Title: Ig heavy chain V-III region HPC76 (P01804), Mus musculus

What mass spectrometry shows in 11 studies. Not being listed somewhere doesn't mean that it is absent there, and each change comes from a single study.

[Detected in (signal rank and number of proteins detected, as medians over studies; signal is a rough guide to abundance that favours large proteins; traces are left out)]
* blood plasma: no. 190 of 470 (6 studies, 120 to 300)
* colon: no. 4000 of 8800 (1 study)

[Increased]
* 12 days after Trypanosoma brucei brucei infection vs before infection, in control Black mice, in blood plasma of C57BL/6 (Black) mice: 4x (n=3)
* 12 days after Trypanosoma brucei brucei infection vs before infection, in haptoglobin-knockout mice, in blood plasma of haptoglobin-knockout mice: 6x (n=3)
* nephrin immunization vs PBS control, in isolated glomeruli from kidneys of mice: 2.2x (n=6)
* Pkp2 conditional knockout vs control, in right ventricle of mice: 1.9x (n=5)
* imiquimod with vehicle gel vs vehicle gel only, in back skin of adult mice: 5.3x (n=6)

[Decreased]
* activated vs naive, in primary B cells from mouse lymph nodes: quantified only in Naive (n=3)
* anti-CD40 + IL-4 (40 h) vs naive, in B cells purified from lymph nodes of adult C57BL/6 mice: 2x (n=3)
* anti-IgM (40 h) vs naive, in B cells purified from lymph nodes of adult C57BL/6 mice: 6.1x (n=3)
* anti-IgM + anti-CD40 (40 h) vs naive, in B cells purified from lymph nodes of adult C57BL/6 mice: 7.8x (n=3)
* anti-IgM + anti-CD40 + IL-4 (40 h) vs naive, in B cells purified from lymph nodes of adult C57BL/6 mice: 8.4x (n=3)
* anti-IgM + IL-4 (40 h) vs naive, in B cells purified from lymph nodes of adult C57BL/6 mice: 5.1x (n=3)
* zileuton vs vehicle gel, both with imiquimod, in back skin of adult mice: 2x (n=6)